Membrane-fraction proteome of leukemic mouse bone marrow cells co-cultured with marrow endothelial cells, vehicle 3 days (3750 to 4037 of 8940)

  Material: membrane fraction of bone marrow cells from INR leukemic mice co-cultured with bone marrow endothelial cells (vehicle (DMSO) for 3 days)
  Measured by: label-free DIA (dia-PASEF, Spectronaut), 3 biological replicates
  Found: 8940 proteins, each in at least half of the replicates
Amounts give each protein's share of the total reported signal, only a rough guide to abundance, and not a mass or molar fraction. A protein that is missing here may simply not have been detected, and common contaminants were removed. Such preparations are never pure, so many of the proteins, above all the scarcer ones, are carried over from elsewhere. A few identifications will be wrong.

Mpeg1 (Macrophage-expressed gene 1 protein): 33 ppm, annotated in: cytoplasmic vesicle membrane and cytoplasmic vesicle; Fitm2 (Acyl-coenzyme A diphosphatase FITM2): 33 ppm, annotated in: endoplasmic reticulum; Cd38 (ADP-ribosyl cyclase/cyclic ADP-ribose hydrolase 1): 33 ppm, annotated in: membrane; Dnajc14 (DnaJ homolog subfamily C member 14): 33 ppm, annotated in: endoplasmic reticulum; Sac3d1 (SAC3 domain-containing protein 1): 33 ppm, annotated in: cytoplasm and cytoskeleton; Gmppa (Mannose-1-phosphate guanylyltransferase regulatory subunit alpha): 32 ppm, annotated in: cytoplasm; Mapk9 (Mitogen-activated protein kinase 9): 32 ppm, annotated in: cytoplasm and nucleus; Mrm3 (rRNA methyltransferase 3, mitochondrial): 32 ppm, annotated in: mitochondrion; Uqcc2 (Ubiquinol-cytochrome c reductase complex assembly factor 2): 32 ppm, annotated in: mitochondrion; Serinc1 (Serine incorporator 1): 32 ppm, annotated in: endoplasmic reticulum; Rcc1 (Regulator of chromosome condensation): 32 ppm, annotated in: nucleus and chromosome; Atg9a (Autophagy-related protein 9A): 32 ppm, annotated in: preautophagosomal structure membrane and cytoplasmic vesicle; Pum1 (Pumilio homolog 1): 32 ppm, annotated in: cytoplasm and p-body; Pdlim7 (PDZ and LIM domain protein 7): 32 ppm, annotated in: cytoplasm and cytoskeleton; Eefsec (Selenocysteine-specific elongation factor): 32 ppm, annotated in: cytoplasm and nucleus; Fnta (Protein farnesyltransferase/geranylgeranyltransferase type-1 subunit alpha): 32 ppm; Ddx41 (Probable ATP-dependent RNA helicase DDX41): 32 ppm, annotated in: nucleus and cytoplasm; Angel2 (Protein angel homolog 2): 32 ppm; Pakap (PALM2-AKAP2 fusion protein): 32 ppm, annotated in: apical cell membrane; Ercc2 (General transcription and DNA repair factor IIH helicase subunit XPD): 32 ppm, annotated in: nucleus and cytoplasm; Dnajc16 (DnaJ homolog subfamily C member 16): 32 ppm, annotated in: endoplasmic reticulum; Rps6ka4 (Ribosomal protein S6 kinase alpha-4): 32 ppm, annotated in: nucleus; Hdhd2 (Haloacid dehalogenase-like hydrolase domain-containing protein 2): 32 ppm.
Usp24 (Ubiquitin carboxyl-terminal hydrolase 24): 32 ppm; Pxn (Paxillin): 32 ppm, annotated in: cytoplasm and cytoskeleton; Cryz (Quinone oxidoreductase): 32 ppm, annotated in: cytoplasm; Nid1 (Nidogen-1): 32 ppm, annotated in: secreted and extracellular space; Ehmt2 (Histone-lysine N-methyltransferase EHMT2): 32 ppm, annotated in: nucleus and chromosome; Lpgat1 (Acyl-CoA:lysophosphatidylglycerol acyltransferase 1): 32 ppm, annotated in: endoplasmic reticulum; Nt5c (5'(3')-deoxyribonucleotidase, cytosolic type): 32 ppm, annotated in: cytoplasm; Pdlim5 (PDZ and LIM domain protein 5): 32 ppm, annotated in: postsynaptic density and presynapse; Espl1 (Separin): 32 ppm, annotated in: cytoplasm and nucleus; Ncor1 (Nuclear receptor corepressor 1): 32 ppm, annotated in: nucleus; Hide1 (Protein HIDE1): 32 ppm, annotated in: membrane; Slc25a25 (Mitochondrial adenyl nucleotide antiporter SLC25A25): 32 ppm, annotated in: mitochondrion; Bfar (Bifunctional apoptosis regulator): 32 ppm, annotated in: endoplasmic reticulum; Parp14 (Protein mono-ADP-ribosyltransferase PARP14): 32 ppm, annotated in: nucleus and cytoplasm; Tp53 (Cellular tumor antigen p53): 32 ppm, annotated in: cytoplasm and nucleus; Mrrf (Ribosome-recycling factor, mitochondrial): 32 ppm, annotated in: mitochondrion; Nelfcd (Negative elongation factor D): 32 ppm, annotated in: nucleus; Tmem176b (Transmembrane protein 176B): 32 ppm, annotated in: nucleus; Sumo2 (Small ubiquitin-related modifier 2): 32 ppm, annotated in: nucleus and pml body; Ube4a (Ubiquitin conjugation factor E4 A): 32 ppm, annotated in: cytoplasm; Mrpl1 (Large ribosomal subunit protein uL1m): 32 ppm, annotated in: mitochondrion; Mvb12a (Multivesicular body subunit 12A): 32 ppm, annotated in: cytoplasm and cytoskeleton; Lancl2 (LanC-like protein 2): 32 ppm, annotated in: nucleus and cytoplasm.
Zc3h18 (Zinc finger CCCH domain-containing protein 18): 32 ppm, annotated in: nucleus; Isoc2b (Isochorismatase domain-containing protein 2B): 32 ppm, annotated in: cytoplasm and nucleus; Ccdc12 (Coiled-coil domain-containing protein 12): 32 ppm; Sft2d2 (Vesicle transport protein SFT2B): 32 ppm, annotated in: membrane; Pi4k2b (Phosphatidylinositol 4-kinase type 2-beta): 32 ppm, annotated in: cytoplasm and cytosol; Rbm15 (RNA-binding protein 15): 32 ppm, annotated in: nucleus and nucleoplasm; Mtg1 (Mitochondrial ribosome-associated GTPase 1): 32 ppm, annotated in: mitochondrion; Arfgef1 (Brefeldin A-inhibited guanine nucleotide-exchange protein 1): 32 ppm, annotated in: cytoplasm and perinuclear region; Rnf2 (E3 ubiquitin-protein ligase RING2): 32 ppm, annotated in: nucleus and cytoplasm; Igf2bp2 (Insulin-like growth factor 2 mRNA-binding protein 2): 32 ppm, annotated in: nucleus and cytoplasm; Mpo (Myeloperoxidase): 32 ppm, annotated in: lysosome; Cnot8 (CCR4-NOT transcription complex subunit 8): 32 ppm, annotated in: cytoplasm and nucleus; Prim1 (DNA primase small subunit): 32 ppm; Laptm4a (Lysosomal-associated transmembrane protein 4A): 32 ppm, annotated in: endomembrane system and cell membrane; Cog3 (Conserved oligomeric Golgi complex subunit 3): 32 ppm, annotated in: Golgi; F10 (Coagulation factor X): 32 ppm, annotated in: secreted; Pum2 (Pumilio homolog 2): 32 ppm, annotated in: cytoplasm and cytoplasmic granule; Metap1 (Methionine aminopeptidase 1): 32 ppm, annotated in: cytoplasm; Adcy7 (Adenylate cyclase type 7): 32 ppm, annotated in: membrane; Tlr9 (Toll-like receptor 9): 32 ppm, annotated in: endoplasmic reticulum and endosome; Add3 (Gamma-adducin): 32 ppm, annotated in: cytoplasm and cytoskeleton; Dock5 (Dedicator of cytokinesis protein 5): 32 ppm, annotated in: cytoplasm and cell membrane; Noa1 (Nitric oxide-associated protein 1): 32 ppm, annotated in: mitochondrion.
H3-5/H3-3a (Histone H3.3C): 32 ppm, annotated in: nucleus and chromosome; Oxnad1 (Oxidoreductase NAD-binding domain-containing protein 1): 32 ppm; Rab29 (Ras-related protein Rab-7L1): 32 ppm, annotated in: cell membrane and cytoplasm; Crls1 (Cardiolipin synthase (CMP-forming)): 32 ppm, annotated in: mitochondrion; Cops8 (COP9 signalosome complex subunit 8): 32 ppm, annotated in: cytoplasm and nucleus; Rigi (Antiviral innate immune response receptor RIG-I): 32 ppm, annotated in: cytoplasm and cell projection; Nhlrc3 (NHL repeat-containing protein 3): 31 ppm; Pstpip1 (Proline-serine-threonine phosphatase-interacting protein 1): 31 ppm, annotated in: cytoplasm and perinuclear region; Nme6 (Nucleoside diphosphate kinase 6): 31 ppm; Clp1 (Polyribonucleotide 5'-hydroxyl-kinase Clp1): 31 ppm, annotated in: nucleus; Mrpl16 (Large ribosomal subunit protein uL16m): 31 ppm, annotated in: mitochondrion; Ahcyl1 (S-adenosylhomocysteine hydrolase-like protein 1): 31 ppm, annotated in: endoplasmic reticulum and cytoplasm; Cstf1 (Cleavage stimulation factor subunit 1): 31 ppm, annotated in: nucleus; Plvap (Plasmalemma vesicle-associated protein): 31 ppm, annotated in: cell membrane and membrane; Extl2 (Exostosin-like 2): 31 ppm, annotated in: endoplasmic reticulum; Ankrd11 (Ankyrin repeat domain-containing protein 11): 31 ppm, annotated in: nucleus; Rad51ap1 (RAD51-associated protein 1): 31 ppm, annotated in: chromosome and nucleus; Pex26 (Peroxisome assembly protein 26): 31 ppm, annotated in: peroxisome; Commd1 (COMM domain-containing protein 1): 31 ppm, annotated in: nucleus and cytoplasm; Kctd12 (BTB/POZ domain-containing protein KCTD12): 31 ppm, annotated in: presynaptic cell membrane and postsynaptic cell membrane; Edem2 (ER degradation-enhancing alpha-mannosidase-like protein 2): 31 ppm, annotated in: endoplasmic reticulum; Clcn6 (H(+)/Cl(-) exchange transporter 6): 31 ppm, annotated in: late endosome membrane; Aida (Axin interactor, dorsalization-associated protein): 31 ppm.
Phactr4 (Phosphatase and actin regulator 4): 31 ppm, annotated in: cytoplasm and cell projection; Rufy3 (Protein RUFY3): 31 ppm, annotated in: cytoplasm and endomembrane system; Fbxo7 (F-box only protein 7): 31 ppm, annotated in: cytoplasm and nucleus; Prepl (Prolyl endopeptidase-like): 31 ppm, annotated in: cytoplasm and cytosol; Prdm1 (PR domain zinc finger protein 1): 31 ppm, annotated in: nucleus and cytoplasm; Tmem65 (Transmembrane protein 65): 31 ppm, annotated in: cell membrane and mitochondrion; Trim33 (E3 ubiquitin-protein ligase TRIM33): 31 ppm, annotated in: nucleus; Nr3c1 (Glucocorticoid receptor): 31 ppm, annotated in: cytoplasm and nucleus; Mrpl53 (Large ribosomal subunit protein mL53): 31 ppm, annotated in: mitochondrion; Edem1 (ER degradation-enhancing alpha-mannosidase-like protein 1): 31 ppm, annotated in: endoplasmic reticulum; Cdkal1 (Threonylcarbamoyladenosine tRNA methylthiotransferase): 31 ppm, annotated in: endoplasmic reticulum; Pes1 (Pescadillo homolog): 31 ppm, annotated in: nucleus and nucleolus; Tbc1d5 (TBC1 domain family member 5): 31 ppm, annotated in: endosome membrane and cytoplasmic vesicle; Cast (Calpastatin): 31 ppm; Qsox1 (Sulfhydryl oxidase 1): 31 ppm, annotated in: Golgi and secreted; Prr11 (Proline-rich protein 11): 31 ppm, annotated in: cytoplasm; Celsr3 (Cadherin EGF LAG seven-pass G-type receptor 3): 31 ppm, annotated in: cell membrane; Igsf8 (Immunoglobulin superfamily member 8): 31 ppm, annotated in: cell membrane; Pdxk (Pyridoxal kinase): 31 ppm, annotated in: cytoplasm and cytosol; Prune1 (Exopolyphosphatase PRUNE1): 31 ppm, annotated in: cytoplasm and nucleus; Slc50a1 (Sugar transporter SWEET1): 31 ppm, annotated in: Golgi and cell membrane; Bud23 (18S rRNA (guanine-N(7))-methyltransferase): 31 ppm, annotated in: nucleus and nucleoplasm; Ocrl (Inositol polyphosphate 5-phosphatase OCRL): 31 ppm, annotated in: cytoplasmic vesicle and phagosome membrane.
Pnpla7 (Patatin-like phospholipase domain-containing protein 7): 31 ppm, annotated in: endoplasmic reticulum and lipid droplet; Creb1 (Cyclic AMP-responsive element-binding protein 1): 31 ppm, annotated in: nucleus; Gimap5 (GTPase IMAP family member 5): 31 ppm, annotated in: lysosome and endosome; Ly75 (Lymphocyte antigen 75): 31 ppm, annotated in: membrane; Tspan6 (Tetraspanin-6): 31 ppm, annotated in: membrane; Abl1 (Tyrosine-protein kinase ABL1): 31 ppm, annotated in: cytoplasm and cytoskeleton; Washc2 (WASH complex subunit 2): 31 ppm, annotated in: early endosome membrane and cell membrane; Oxa1l (Mitochondrial inner membrane protein OXA1L): 31 ppm, annotated in: mitochondrion; Ccnyl1 (Cyclin-Y-like protein 1): 31 ppm, annotated in: cell membrane; Unc45a (Protein unc-45 homolog A): 31 ppm, annotated in: cytoplasm and perinuclear region; Ddah2 (Putative hydrolase DDAH2): 31 ppm, annotated in: cytoplasm and mitochondrion; Tnpo2 (Transportin-2): 31 ppm, annotated in: cytoplasm and nucleus; Mief1 (Mitochondrial dynamics protein MID51): 31 ppm, annotated in: mitochondrion; Mul1 (Mitochondrial ubiquitin ligase activator of NFKB 1): 31 ppm, annotated in: mitochondrion and peroxisome; Abhd13 (Protein ABHD13): 31 ppm, annotated in: membrane; Tmem104 (Transmembrane protein 104): 31 ppm, annotated in: membrane; Nmi (N-myc-interactor): 31 ppm, annotated in: cytoplasm and nucleus; Rfc1 (Replication factor C subunit 1): 31 ppm, annotated in: nucleus; Slc12a6 (Solute carrier family 12 member 6): 31 ppm, annotated in: cell membrane and basolateral cell membrane; Nckap1 (Nck-associated protein 1): 30 ppm, annotated in: cell membrane and cell projection; Cnot6l (CCR4-NOT transcription complex subunit 6-like): 30 ppm, annotated in: cytoplasm and nucleus; Mppe1 (Metallophosphoesterase 1): 30 ppm, annotated in: endoplasmic reticulum; Polr1b (DNA-directed RNA polymerase I subunit RPA2): 30 ppm, annotated in: nucleus and nucleolus.
Ccdc88b (Coiled-coil domain-containing protein 88B): 30 ppm, annotated in: membrane and cytoplasm; Setd3 (Actin-histidine N-methyltransferase): 30 ppm, annotated in: cytoplasm and nucleus; Papss2 (Bifunctional 3'-phosphoadenosine 5'-phosphosulfate synthase 2): 30 ppm; Lgals8 (Galectin-8): 30 ppm, annotated in: cytoplasmic vesicle and cytoplasm; Ints8 (Integrator complex subunit 8): 30 ppm, annotated in: nucleus and chromosome; Csf1r (Macrophage colony-stimulating factor 1 receptor): 30 ppm, annotated in: cell membrane; Mrps10 (Small ribosomal subunit protein uS10m): 30 ppm, annotated in: mitochondrion; Dpy19l3 (Protein C-mannosyl-transferase DPY19L3): 30 ppm, annotated in: endoplasmic reticulum; Rabggta (Geranylgeranyl transferase type-2 subunit alpha): 30 ppm; Mtm1 (Myotubularin): 30 ppm, annotated in: cytoplasm and cell membrane; Myl12b (Myosin regulatory light chain 12B): 30 ppm; Cd37 (Leukocyte antigen CD37): 30 ppm, annotated in: cell membrane; Slc19a1 (Reduced folate transporter): 30 ppm, annotated in: cell membrane and apical cell membrane; Pomgnt1 (Protein O-linked-mannose beta-1,2-N-acetylglucosaminyltransferase 1): 30 ppm, annotated in: Golgi; Aimp2 (Aminoacyl tRNA synthase complex-interacting multifunctional protein 2): 30 ppm, annotated in: cytoplasm and cytosol; Dnm3 (Dynamin-3): 30 ppm, annotated in: cytoplasm and cytoskeleton; Rsbn1 (Lysine-specific demethylase 9): 30 ppm, annotated in: nucleus; Gabarapl2 (Gamma-aminobutyric acid receptor-associated protein-like 2): 30 ppm, annotated in: cytoplasmic vesicle and autophagosome; Lrba (Lipopolysaccharide-responsive and beige-like anchor protein): 30 ppm, annotated in: cell membrane and endoplasmic reticulum; Morf4l2 (Mortality factor 4-like protein 2): 30 ppm, annotated in: nucleus; Rpp38 (Ribonuclease P protein subunit p38): 30 ppm, annotated in: nucleus and nucleolus; Supt6h (Transcription elongation factor SPT6): 30 ppm, annotated in: nucleus; Mrps6 (Small ribosomal subunit protein bS6m): 30 ppm, annotated in: mitochondrion.
Pomt1 (Protein O-mannosyl-transferase 1): 30 ppm, annotated in: endoplasmic reticulum; Aatk (Serine/threonine-protein kinase LMTK1): 30 ppm, annotated in: membrane and cytoplasm; Nmnat3 (Nicotinamide/nicotinic acid mononucleotide adenylyltransferase 3): 30 ppm, annotated in: mitochondrion; Surf6 (Surfeit locus protein 6): 30 ppm, annotated in: nucleus and nucleoplasm; Lims1 (LIM and senescent cell antigen-like-containing domain protein 1): 30 ppm, annotated in: cell junction and focal adhesion; Nudt2 (Bis(5'-nucleosyl)-tetraphosphatase [asymmetrical]): 30 ppm; Tmub2 (Transmembrane and ubiquitin-like domain-containing protein 2): 30 ppm, annotated in: membrane; Gipc1 (PDZ domain-containing protein GIPC1): 30 ppm, annotated in: cytoplasm and membrane; Tom1 (Target of Myb1 membrane trafficking protein): 30 ppm, annotated in: cytoplasm and endosome membrane; Mrpl13 (Large ribosomal subunit protein uL13m): 30 ppm, annotated in: mitochondrion; Hdac7 (Histone deacetylase 7): 30 ppm, annotated in: nucleus and cytoplasm; Luc7l (Putative RNA-binding protein Luc7-like 1): 30 ppm; Ranbp6 (Ran-binding protein 6): 30 ppm, annotated in: cytoplasm and nucleus; Rpl35 (Large ribosomal subunit protein uL29): 30 ppm, annotated in: cytoplasm; Adissp (Adipose-secreted signaling protein): 30 ppm, annotated in: secreted; Taf10 (Transcription initiation factor TFIID subunit 10): 30 ppm, annotated in: nucleus; Bst1 (ADP-ribosyl cyclase/cyclic ADP-ribose hydrolase 2): 30 ppm, annotated in: cell membrane; Zc3h11a (Zinc finger CCCH domain-containing protein 11A): 30 ppm, annotated in: nucleus; Gxylt1 (Glucoside xylosyltransferase 1): 30 ppm, annotated in: membrane; Dab2 (Disabled homolog 2): 30 ppm, annotated in: cytoplasmic vesicle and clathrin-coated vesicle membrane; Pwp2 (Periodic tryptophan protein 2 homolog): 30 ppm, annotated in: nucleus and nucleolus; Lamb2 (Laminin subunit beta-2): 30 ppm, annotated in: secreted and extracellular space; Gng2 (Guanine nucleotide-binding protein G(I)/G(S)/G(O) subunit gamma-2): 30 ppm, annotated in: cell membrane.
Glo1 (Lactoylglutathione lyase): 30 ppm; Impdh1 (Inosine-5'-monophosphate dehydrogenase 1): 30 ppm, annotated in: cytoplasm and nucleus; Babam1 (BRISC and BRCA1-A complex member 1): 30 ppm, annotated in: cytoplasm and nucleus; Plekha2 (Pleckstrin homology domain-containing family A member 2): 30 ppm, annotated in: cytoplasm and cell membrane; Thnsl1 (Threonine synthase-like 1): 30 ppm; Ephb2 (Ephrin type-B receptor 2): 30 ppm, annotated in: cell membrane and cell projection; Ddx50 (ATP-dependent RNA helicase DDX50): 30 ppm, annotated in: nucleus and nucleolus; Mapkapk2 (MAP kinase-activated protein kinase 2): 30 ppm, annotated in: cytoplasm and nucleus; Ttc28 (Tetratricopeptide repeat protein 28): 30 ppm, annotated in: cytoplasm and cytoskeleton; Slc29a3 (Equilibrative nucleoside transporter 3): 30 ppm, annotated in: lysosome and late endosome membrane; Tes (Testin): 30 ppm, annotated in: cytoplasm and cell junction; Top2a (DNA topoisomerase 2-alpha): 29 ppm, annotated in: cytoplasm and nucleus; Cdk12 (Cyclin-dependent kinase 12): 29 ppm, annotated in: nucleus; Fes (Tyrosine-protein kinase Fes/Fps): 29 ppm, annotated in: cytoplasm and cytosol; Kdm5c (Lysine-specific demethylase 5C): 29 ppm, annotated in: nucleus; Bcl2 (Apoptosis regulator Bcl-2): 29 ppm, annotated in: mitochondrion and nucleus; Nucb2 (Nucleobindin-2): 29 ppm, annotated in: cytoplasm and perikaryon; Klc1 (Kinesin light chain 1): 29 ppm, annotated in: cell projection and growth cone; Pals2 (Protein PALS2): 29 ppm, annotated in: membrane; Wdr81 (WD repeat-containing protein 81): 29 ppm, annotated in: early endosome membrane and late endosome membrane; Ovca2 (Esterase OVCA2): 29 ppm; Ccdc88c (Protein Daple): 29 ppm, annotated in: cytoplasm and cell junction; Tmem115 (Transmembrane protein 115): 29 ppm, annotated in: Golgi.
Maea (E3 ubiquitin-protein transferase MAEA): 29 ppm, annotated in: cytoplasm and nucleus; Tomm20 (Mitochondrial import receptor subunit TOM20 homolog): 29 ppm, annotated in: mitochondrion; Eif2b1 (Translation initiation factor eIF2B subunit alpha): 29 ppm, annotated in: cytoplasm and cytosol; Mvk (Mevalonate kinase): 29 ppm, annotated in: cytoplasm and peroxisome; Pxdn (Peroxidasin homolog): 29 ppm, annotated in: secreted and extracellular space; Oas3 (2'-5'-oligoadenylate synthase 3): 29 ppm, annotated in: cytoplasm and nucleus; Wdr33 (pre-mRNA 3' end processing protein WDR33): 29 ppm, annotated in: nucleus; Cdc34 (Ubiquitin-conjugating enzyme E2 R1): 29 ppm, annotated in: cytoplasm and nucleus; Timm10 (Mitochondrial import inner membrane translocase subunit Tim10): 29 ppm, annotated in: mitochondrion; Naa10 (N-alpha-acetyltransferase 10): 29 ppm, annotated in: cytoplasm and nucleus; Commd7 (COMM domain-containing protein 7): 29 ppm, annotated in: cytoplasmic vesicle; Parp4 (Protein mono-ADP-ribosyltransferase PARP4): 29 ppm, annotated in: cytoplasm and nucleus; Ube2o ((E3-independent) E2 ubiquitin-conjugating enzyme UBE2O): 29 ppm, annotated in: cytoplasm and nucleus; Myo9b (Unconventional myosin-IXb): 29 ppm, annotated in: cytoplasm and cell cortex; Mon1b (Vacuolar fusion protein MON1 homolog B): 29 ppm; Prkd2 (Serine/threonine-protein kinase D2): 29 ppm, annotated in: cytoplasm and cell membrane; Tmem38b (Trimeric intracellular cation channel type B): 29 ppm, annotated in: endoplasmic reticulum; Paxbp1 (PAX3- and PAX7-binding protein 1): 29 ppm, annotated in: nucleus; Golga3 (Golgin subfamily A member 3): 29 ppm, annotated in: cytoplasm and Golgi; Casp7 (Caspase-7): 29 ppm, annotated in: cytoplasm and cytosol; Bltp1 (Bridge-like lipid transfer protein family member 1): 29 ppm, annotated in: cell membrane and endoplasmic reticulum; Mgat4b (Alpha-1,3-mannosyl-glycoprotein 4-beta-N-acetylglucosaminyltransferase B): 29 ppm, annotated in: Golgi; Aoah (Acyloxyacyl hydrolase): 29 ppm, annotated in: secreted and cytoplasmic vesicle.
Msl1 (Male-specific lethal 1 homolog): 29 ppm, annotated in: nucleus and nucleoplasm; Rab22a (Ras-related protein Rab-22A): 29 ppm, annotated in: endosome membrane and cell membrane; Rnf145 (RING finger protein 145): 29 ppm, annotated in: endoplasmic reticulum; Mrpl10 (Large ribosomal subunit protein uL10m): 29 ppm, annotated in: mitochondrion; Tspan3 (Tetraspanin-3): 29 ppm, annotated in: membrane; Q9CRC3 (UPF0235 protein C15orf40 homolog): 29 ppm; Ccdc6 (Coiled-coil domain-containing protein 6): 29 ppm, annotated in: cytoplasm and cytoskeleton; Srsf9 (Serine/arginine-rich splicing factor 9): 29 ppm, annotated in: nucleus; Akap10 (A-kinase anchor protein 10, mitochondrial): 29 ppm, annotated in: mitochondrion and membrane; Cox7a2l (Cytochrome c oxidase subunit 7A2-like, mitochondrial): 29 ppm, annotated in: mitochondrion; Mark2 (Serine/threonine-protein kinase MARK2): 29 ppm, annotated in: cell membrane and lateral cell membrane; Ring1 (E3 ubiquitin-protein ligase RING1): 29 ppm, annotated in: nucleus; Mrs2 (Magnesium transporter MRS2 homolog, mitochondrial): 29 ppm, annotated in: mitochondrion; Rab27b (Ras-related protein Rab-27B): 29 ppm, annotated in: membrane and late endosome; Trim25 (E3 ubiquitin/ISG15 ligase TRIM25): 29 ppm, annotated in: cytoplasm and stress granule; Mgat4a (Alpha-1,3-mannosyl-glycoprotein 4-beta-N-acetylglucosaminyltransferase A): 29 ppm, annotated in: Golgi and secreted; Exosc1 (Exosome complex component CSL4): 29 ppm, annotated in: nucleus and nucleolus; Hook3 (Protein Hook homolog 3): 29 ppm, annotated in: cytoplasm and cytoskeleton; Mau2 (MAU2 chromatid cohesion factor homolog): 29 ppm, annotated in: nucleus and nucleoplasm; Syne1 (Nesprin-1): 29 ppm, annotated in: nucleus and cytoplasm; Galk2 (N-acetylgalactosamine kinase): 29 ppm; Arfgap1 (ADP-ribosylation factor GTPase-activating protein 1): 29 ppm, annotated in: cytoplasm and Golgi; Mtmr3 (Phosphatidylinositol-3,5-bisphosphate 3-phosphatase MTMR3): 29 ppm, annotated in: cytoplasm and cytosol.
Dipk2a (Divergent protein kinase domain 2A): 29 ppm, annotated in: Golgi and cytoplasmic vesicle; Rgp1 (RAB6A-GEF complex partner protein 2): 29 ppm, annotated in: cytoplasm and cytosol; Gpr108 (Protein GPR108): 29 ppm, annotated in: Golgi; Arhgap26 (Rho GTPase-activating protein 26): 29 ppm, annotated in: cell junction and focal adhesion; Vamp5 (Vesicle-associated membrane protein 5): 29 ppm, annotated in: cell membrane and endomembrane system; Oma1 (Metalloendopeptidase OMA1, mitochondrial): 29 ppm, annotated in: mitochondrion; Gnpda2 (Glucosamine-6-phosphate deaminase 2): 29 ppm, annotated in: cytoplasm; Anks1a (Ankyrin repeat and SAM domain-containing protein 1A): 29 ppm, annotated in: cytoplasm and cell projection; Ado (2-aminoethanethiol dioxygenase): 29 ppm; Trappc4 (Trafficking protein particle complex subunit 4): 29 ppm, annotated in: postsynaptic cell membrane and Golgi; Htatsf1 (17S U2 SnRNP complex component HTATSF1): 29 ppm, annotated in: nucleus and chromosome; Avl9 (Late secretory pathway protein AVL9 homolog): 29 ppm, annotated in: recycling endosome and membrane; Araf (Serine/threonine-protein kinase A-Raf): 29 ppm; Sbf1 (Myotubularin-related protein 5): 29 ppm, annotated in: cytoplasm and perinuclear region; Cln3 (Battenin): 29 ppm, annotated in: lysosome and late endosome; Ciao1 (Probable cytosolic iron-sulfur protein assembly protein CIAO1): 29 ppm, annotated in: cytoplasm; Yipf6 (Protein YIPF6): 29 ppm, annotated in: Golgi; Dgat1 (Diacylglycerol O-acyltransferase 1): 29 ppm, annotated in: endoplasmic reticulum; Il1rap (Interleukin-1 receptor accessory protein): 29 ppm, annotated in: cell membrane and secreted; Gramd1b (Protein Aster-B): 28 ppm, annotated in: endoplasmic reticulum and cell membrane; Tpcn1 (Two pore calcium channel protein 1): 28 ppm, annotated in: lysosome and endosome membrane; Dennd5a (DENN domain-containing protein 5A): 28 ppm, annotated in: Golgi; Slc25a36 (Solute carrier family 25 member 36): 28 ppm, annotated in: mitochondrion.
S1pr1 (Sphingosine 1-phosphate receptor 1): 28 ppm, annotated in: cell membrane and endosome; Pmf1 (Polyamine-modulated factor 1): 28 ppm, annotated in: nucleus and chromosome; Ccr2 (C-C chemokine receptor type 2): 28 ppm, annotated in: cell membrane; Gsk3b (Glycogen synthase kinase-3 beta): 28 ppm, annotated in: cytoplasm and nucleus; Samd9l (Sterile alpha motif domain-containing protein 9-like): 28 ppm, annotated in: early endosome and mitochondrion; Hikeshi (Protein Hikeshi): 28 ppm, annotated in: cytoplasm and cytosol; Myd88 (Myeloid differentiation primary response protein MyD88): 28 ppm, annotated in: cytoplasm and nucleus; Fbxo6 (F-box only protein 6): 28 ppm, annotated in: cytoplasm; Utp6 (U3 small nucleolar RNA-associated protein 6 homolog): 28 ppm, annotated in: nucleus and nucleolus; Znf622 (Cytoplasmic 60S subunit biogenesis factor ZNF622): 28 ppm, annotated in: cytoplasm and nucleus; Wdr26 (WD repeat-containing protein 26): 28 ppm, annotated in: cytoplasm and nucleus; Gnl3 (Guanine nucleotide-binding protein-like 3): 28 ppm, annotated in: nucleus and nucleolus.